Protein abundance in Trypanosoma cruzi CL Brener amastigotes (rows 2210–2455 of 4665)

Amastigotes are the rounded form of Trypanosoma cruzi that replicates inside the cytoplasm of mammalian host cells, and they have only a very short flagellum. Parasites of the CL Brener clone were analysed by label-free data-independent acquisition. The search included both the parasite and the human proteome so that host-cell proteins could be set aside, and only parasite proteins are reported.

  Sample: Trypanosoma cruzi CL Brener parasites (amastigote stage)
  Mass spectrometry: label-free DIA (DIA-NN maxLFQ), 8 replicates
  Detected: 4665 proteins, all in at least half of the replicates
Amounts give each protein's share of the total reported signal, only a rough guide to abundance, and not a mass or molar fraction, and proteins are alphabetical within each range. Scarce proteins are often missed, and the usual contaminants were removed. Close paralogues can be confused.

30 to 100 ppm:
  Tc00.1047053411427.30 Uncharacterized protein
  Tc00.1047053430605.20 Mitochondrial import inner membrane translocase subunit TIM50
  Tc00.1047053444777.29 Intraflagellar transport protein IFT88, putative
  Tc00.1047053468941.9 ATP-dependent DEAD/H RNA helicase, putative
  Tc00.1047053474937.9 Acetyl-CoA carboxylase, putative
  Tc00.1047053503425.29 Minichromosome maintenance (MCM) complex subunit, putative
  Tc00.1047053503465.30 Iron-sulfur assembly protein 2
  Tc00.1047053503487.20 Uncharacterized protein
  Tc00.1047053503513.10 non-specific serine/threonine protein kinase
  Tc00.1047053503521.30 Dynein light chain roadblock
  Tc00.1047053503527.10 CorA-like Mg2+ transporter protein
  Tc00.1047053503557.14 Heat shock factor binding protein 1
  Tc00.1047053503571.19 FLA1-binding protein
  Tc00.1047053503605.20 Retrotransposon hot spot (RHS) protein, putative
  Tc00.1047053503637.10 Uncharacterized protein
  Tc00.1047053503681.9 TOG domain-containing protein
  Tc00.1047053503713.30 6-phosphogluconolactonase
  Tc00.1047053503805.10 RNA uridylyltransferase
  Tc00.1047053503811.60 Elongation factor Ts 1, mitochondrial
  Tc00.1047053503837.10 Nodulin-like domain-containing protein
  Tc00.1047053503841.20 CBS domain-containing protein
  Tc00.1047053503893.30 Uncharacterized protein
  Tc00.1047053503981.50 Uncharacterized protein
  Tc00.1047053503991.20 Aminopeptidase P1, putative
  Tc00.1047053504009.70 Succinate dehydrogenase cytochrome B subunit
  Tc00.1047053504017.79 Glycyl-tRNA synthetase, putative
  Tc00.1047053504045.5 CCR4-Not complex component Not N-terminal domain-containing protein
  Tc00.1047053504047.34 acylphosphatase
  Tc00.1047053504073.10 Endonuclease/exonuclease/phosphatase, putative
  Tc00.1047053504109.150 Elongation factor, putative
  Tc00.1047053504137.90 Armadillo repeat-containing protein 1
  Tc00.1047053504147.90 Uncharacterized protein
  Tc00.1047053504153.10 MEX67-like NTF2-like domain-containing protein
  Tc00.1047053504153.190 Mitochondrial SSU ribosomal protein
  Tc00.1047053504153.70 Tubulin--tyrosine ligase-like protein 12 SET-like domain-containing protein
  Tc00.1047053504159.50 Aquaporin-like protein, putative
  Tc00.1047053504213.40 Uncharacterized protein
  Tc00.1047053504411.10 Nucleoporin
  Tc00.1047053504423.10 Flagellar attachment zone protein 1 conserved domain-containing protein
  Tc00.1047053504423.40 Mitotubule-associated protein Gb4, putative
  Tc00.1047053504425.60 NADP-dependent alcohol hydrogenase, putative
  Tc00.1047053504431.118 Uncharacterized protein
  Tc00.1047053504741.60 Transcription initiation protein, putative
  Tc00.1047053505037.50 Small GTP-binding protein RAB6, putative
  Tc00.1047053505807.40 MATH domain-containing protein
  Tc00.1047053506129.89 Transmembrane protein
  Tc00.1047053506145.40 HEAT repeat-containing protein 1
  Tc00.1047053506147.110 Flagellar attachment zone protein 1 conserved domain-containing protein
  Tc00.1047053506155.120 Glycosyl hydrolase, putative
  Tc00.1047053506167.20 SCD domain-containing protein
  Tc00.1047053506211.50 GDT1 family protein
  Tc00.1047053506227.150 Protein kinase A regulatory subunit, putative
  Tc00.1047053506247.100 Thymocyte nuclear protein 1
  Tc00.1047053506249.60 Ribosome biogenesis protein NSA2 homolog
  Tc00.1047053506275.70 Tetratricopeptide SHNi-TPR domain-containing protein
  Tc00.1047053506297.10 Uncharacterized protein
  Tc00.1047053506297.50 Kinesin, putative
  Tc00.1047053506321.300 EF-hand domain-containing family member C2
  Tc00.1047053506355.140 Sucrase/ferredoxin-like family protein
  Tc00.1047053506413.70 Ribosome production factor 2 homolog
  Tc00.1047053506493.80 DNA topoisomerase
  Tc00.1047053506513.110 Peptidase T, putative
  Tc00.1047053506559.364 Uncharacterized protein
  Tc00.1047053506579.40 Major facilitator superfamily (MFS) profile domain-containing protein
  Tc00.1047053506583.40 cyclin-dependent kinase
  Tc00.1047053506595.104 Ribosomal P protein AGP2beta-1, putative
  Tc00.1047053506619.30 Flagellar attachment zone protein 1 conserved domain-containing protein
  Tc00.1047053506629.80 Vesicular transport protein (CDC48 homologue), putative
  Tc00.1047053506691.80 Ubiquitin-like domain-containing protein
  Tc00.1047053506733.30 Uncharacterized protein
  Tc00.1047053506739.160 Uncharacterized protein
  Tc00.1047053506755.190 BTB domain-containing protein
  Tc00.1047053506755.210 Uncharacterized protein
  Tc00.1047053506773.170 Uncharacterized protein
  Tc00.1047053506811.20 Uncharacterized protein
  Tc00.1047053506829.10 Dymeclin
  Tc00.1047053506839.60 Tyrosine specific protein phosphatase, putative
  Tc00.1047053506853.50 2-oxoisovalerate dehydrogenase subunit alpha
  Tc00.1047053506865.30 Uncharacterized protein
  Tc00.1047053506885.200 C3H1-type domain-containing protein
  Tc00.1047053506893.60 Uncharacterized protein
  Tc00.1047053506927.20 Uncharacterized protein
  Tc00.1047053506941.150 sphinganine-1-phosphate aldolase
  Tc00.1047053506945.220 non-specific serine/threonine protein kinase
  Tc00.1047053506947.90 Adenylate kinase, putative
  Tc00.1047053506953.30 non-specific serine/threonine protein kinase
  Tc00.1047053506959.50 Uncharacterized protein
  Tc00.1047053506977.80 Uncharacterized protein
  Tc00.1047053506989.50 HIT domain-containing protein
  Tc00.1047053507023.220 Uncharacterized protein
  Tc00.1047053507053.209 Cytoplasmic dynein 2 heavy chain 1
  Tc00.1047053507083.109 N-terminal region of Chorein, a TM vesicle-mediated sorter family protein
  Tc00.1047053507093.63 RRM domain-containing protein
  Tc00.1047053507099.140 Transmembrane 9 superfamily member
  Tc00.1047053507187.9 Dispersed gene family protein 1 (DGF-1), putative
  Tc00.1047053507209.20 Intraflagellar transport protein 43
  Tc00.1047053507485.110 Uncharacterized protein
  Tc00.1047053507629.30 Uncharacterized protein
  Tc00.1047053507641.120 ATP-dependent RNA helicase
  Tc00.1047053507681.180 RNA uridylyltransferase
  Tc00.1047053507681.220 RNA helicase
  Tc00.1047053507689.30 Glutamamyl carboxypeptidase, putative
  Tc00.1047053507771.40 Phosphoglycerate mutase, putative
  Tc00.1047053507945.10 ATP-dependent RNA helicase
  Tc00.1047053507993.160 Amine oxidase domain-containing protein
  Tc00.1047053508027.60 Glycogenin glucosyltransferase
  Tc00.1047053508137.20 CHCH domain-containing protein
  Tc00.1047053508153.150 Uncharacterized protein
  Tc00.1047053508153.164 Template-activating factor I
  Tc00.1047053508153.380 Uncharacterized protein
  Tc00.1047053508153.780 Uncharacterized protein
  Tc00.1047053508169.50 SET domain-containing protein
  Tc00.1047053508173.129 Cysteine dioxygenase
  Tc00.1047053508173.54 CTLH domain-containing protein
  Tc00.1047053508209.70 Uncharacterized protein
  Tc00.1047053508277.250 Papain-like cysteine peptidase
  Tc00.1047053508277.90 Uncharacterized protein
  Tc00.1047053508297.50 Short chain dehydrogenase, putative
  Tc00.1047053508299.50 Uncharacterized protein
  Tc00.1047053508307.90 RNA-editing substrate-binding complex 8 protein HEAT repeats domain-containing protein
  Tc00.1047053508351.40 Cytochrome c oxidase assembly factor, putative
  Tc00.1047053508355.130 Uncharacterized protein
  Tc00.1047053508355.170 Uncharacterized protein
  Tc00.1047053508387.20 Purine nucleoside phosphorylase
  Tc00.1047053508387.30 C2HC/C3H-type domain-containing protein
  Tc00.1047053508387.70 Uncharacterized protein
  Tc00.1047053508409.270 RNA-binding protein, putative
  Tc00.1047053508465.110 Short/branched chain specific acyl-CoA dehydrogenase, mitochondrial
  Tc00.1047053508479.270 Uncharacterized protein
  Tc00.1047053508501.260 Band 7 domain-containing protein
  Tc00.1047053508501.270 BSD domain-containing protein
  Tc00.1047053508543.140 Electron transfer flavoprotein-ubiquinone oxidoreductase
  Tc00.1047053508549.20 Glycosomal membrane protein
  Tc00.1047053508601.100 Uncharacterized protein
  Tc00.1047053508647.210 Dynein arm light chain, putative
  Tc00.1047053508675.60 Uncharacterized protein
  Tc00.1047053508693.20 DNA topoisomerase I
  Tc00.1047053508699.20 Uncharacterized protein
  Tc00.1047053508717.36 Selenide, water dikinase
  Tc00.1047053508723.70 Cilia- and flagella-associated protein 206
  Tc00.1047053508777.100 Cyclin 1, putative
  Tc00.1047053508799.180 CCHC-type domain-containing protein
  Tc00.1047053508813.50 Oxidoreductase-like protein, putative
  Tc00.1047053508817.20 Uncharacterized protein
  Tc00.1047053508817.70 DNA repair protein RAD50
  Tc00.1047053508827.30 Eukaryotic translation initiation factor, putative
  Tc00.1047053508895.60 RNA-binding protein, putative
  Tc00.1047053508899.140 Kinesin-like protein
  Tc00.1047053508971.50 HECT-type E3 ubiquitin transferase
  Tc00.1047053508981.39 Trifunctional enzyme alpha subunit, mitochondrial-like protein
  Tc00.1047053508987.9 Uncharacterized protein
  Tc00.1047053508999.190 Calpain-like cysteine peptidase, putative
  Tc00.1047053509037.40 Eukaryotic translation initiation factor 4E, putative
  Tc00.1047053509047.110 Rac serine-threonine kinase, putative
  Tc00.1047053509073.80 FYVE-type domain-containing protein
  Tc00.1047053509109.110 Las1-like
  Tc00.1047053509167.60 Meiosis-specific nuclear structural protein 1
  Tc00.1047053509179.150 ubiquitinyl hydrolase 1
  Tc00.1047053509203.50 Uncharacterized protein
  Tc00.1047053509213.170 Transcription activator, putative
  Tc00.1047053509287.20 non-specific serine/threonine protein kinase
  Tc00.1047053509443.20 Zn-finger protein, putative
  Tc00.1047053509463.41 Retrotransposon hot spot (RHS) protein, putative
  Tc00.1047053509505.40 Acyl-ACP thioesterase-like C-terminal domain-containing protein
  Tc00.1047053509537.80 Uncharacterized protein
  Tc00.1047053509569.120 RNA-binding protein, putative
  Tc00.1047053509611.20 Peptidyl-prolyl cis-trans isomerase
  Tc00.1047053509617.60 Thioredoxin, putative
  Tc00.1047053509623.19 AP complex subunit sigma
  Tc00.1047053509663.44 Trafficking protein particle complex subunit 11 domain-containing protein
  Tc00.1047053509669.50 REH2 DRSM domain-containing protein
  Tc00.1047053509691.10 Post-transcriptional regulator MKT1 C-terminal domain-containing protein
  Tc00.1047053509693.160 Uncharacterized protein
  Tc00.1047053509715.90 UDP-glucose 6-dehydrogenase
  Tc00.1047053509717.30 Uncharacterized protein
  Tc00.1047053509721.30 Uncharacterized protein
  Tc00.1047053509733.110 RanBP2-type domain-containing protein
  Tc00.1047053509749.10 Biotin/lipoate protein ligase, putative
  Tc00.1047053509749.30 Uncharacterized protein
  Tc00.1047053509769.66 Uncharacterized protein
  Tc00.1047053509769.80 Thioredoxin domain-containing protein
  Tc00.1047053509791.150 Aminoalcohol phosphotransferase, putative
  Tc00.1047053509795.60 TRUD domain-containing protein
  Tc00.1047053509799.10 AP complex subunit beta
  Tc00.1047053509799.60 Uncharacterized protein
  Tc00.1047053509805.130 proline--tRNA ligase
  Tc00.1047053509893.20 Coiled-coil domain-containing protein 39
  Tc00.1047053509911.100 Chaperone DnaJ protein, putative
  Tc00.1047053509979.230 Trafficking protein particle complex subunit
  Tc00.1047053509999.40 Sec16 Sec23-binding domain-containing protein
  Tc00.1047053510031.30 Uncharacterized protein
  Tc00.1047053510099.20 Uncharacterized protein
  Tc00.1047053510105.40 Cullin-like protein, putative
  Tc00.1047053510149.140 RNA-binding protein, putative
  Tc00.1047053510285.20 Uncharacterized protein
  Tc00.1047053510287.10 Dynein light chain
  Tc00.1047053510301.60 Uncharacterized protein
  Tc00.1047053510303.310 Arginine N-methyltransferase, type III
  Tc00.1047053510357.130 Uncharacterized protein
  Tc00.1047053510359.130 Bromo domain-containing protein
  Tc00.1047053510359.300 Uncharacterized protein
  Tc00.1047053510431.180 Present in the outer mitochondrial membrane proteome 13
  Tc00.1047053510439.50 Uncharacterized protein
  Tc00.1047053510643.190 Retrotransposon hot spot (RHS) protein, putative
  Tc00.1047053510655.30 Helicase, putative
  Tc00.1047053510657.120 Yos1-like protein
  Tc00.1047053510659.50 RNA polymerase-associated protein LEO1
  Tc00.1047053510719.290 Golgi SNARE protein-like, putative
  Tc00.1047053510737.100 Peroxin 19
  Tc00.1047053510741.180 Probable eukaryotic initiation factor 4A
  Tc00.1047053510819.4 cytochrome-b5 reductase
  Tc00.1047053510877.120 NADPH-dependent FMN/FAD containing oxidoreductase, putative
  Tc00.1047053510879.180 PDZ domain-containing protein
  Tc00.1047053511003.40 Uncharacterized protein
  Tc00.1047053511039.20 Uncharacterized protein
  Tc00.1047053511067.10 Tubulin folding cofactor D, putative
  Tc00.1047053511131.80 Uncharacterized protein
  Tc00.1047053511141.20 Choline dehydrogenase, putative
  Tc00.1047053511211.49 MsrB domain-containing protein
  Tc00.1047053511217.110 REH2 DRSM domain-containing protein
  Tc00.1047053511237.40 Phosphatidate cytidylyltransferase
  Tc00.1047053511239.140 60S ribosomal protein, putative
  Tc00.1047053511249.10 ADP/ATP translocase
  Tc00.1047053511263.30 C3H1-type domain-containing protein
  Tc00.1047053511277.210 Peroxisomal enoyl-coa hydratase, putative
  Tc00.1047053511277.220 Abnormal spindle-like microcephaly-associated protein ASH domain-containing protein
  Tc00.1047053511283.200 Hsp70 protein
  Tc00.1047053511285.50 Protein SEY1 homolog
  Tc00.1047053511309.70 UDP-GlcNAc:polypeptide N-acetylglucosaminyltransferase
  Tc00.1047053511317.20 Uncharacterized protein
  Tc00.1047053511355.14 Cation transporter, putative
  Tc00.1047053511367.110 Thioesterase domain-containing protein
  Tc00.1047053511461.50 Nuclear transmembrane protein
  Tc00.1047053511523.40 Uncharacterized protein
  Tc00.1047053511545.50 VASt domain-containing protein
  Tc00.1047053511621.100 MSP domain-containing protein
  Tc00.1047053511711.50 Cytidyltransferase-like domain-containing protein
  Tc00.1047053511717.50 Uncharacterized protein
  Tc00.1047053511725.150 Exportin-1
  Tc00.1047053511727.30 Calpain-like cysteine peptidase, putative
  Tc00.1047053511731.70 Uncharacterized protein
  Tc00.1047053511751.120 Aldehyde dehydrogenase
  Tc00.1047053511751.60 Intraflagellar transport complex B protein 46 C terminal
  Tc00.1047053511755.60 ATP-dependent RNA helicase, putative
  Tc00.1047053511907.50 Lysophospholipase, putative
  TRS Trypanothione synthetase